# NAG1 Glucosamine-6-phosphate isomerase, Candida albicans

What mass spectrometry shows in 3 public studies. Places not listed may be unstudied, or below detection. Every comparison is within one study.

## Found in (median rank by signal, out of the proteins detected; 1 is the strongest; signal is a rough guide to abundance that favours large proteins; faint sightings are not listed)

* cultured cells [no. 2100 of 3400 (2 studies, 2000 to 2200)]
* bone marrow-derived macrophages (Mus musculus with Candida albicans) [no. 5100 of 9300 (1 study)]

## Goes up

* YNB-NAG vs YNB minimal medium, in Candida albicans SC5314 cells: 53x (n=4)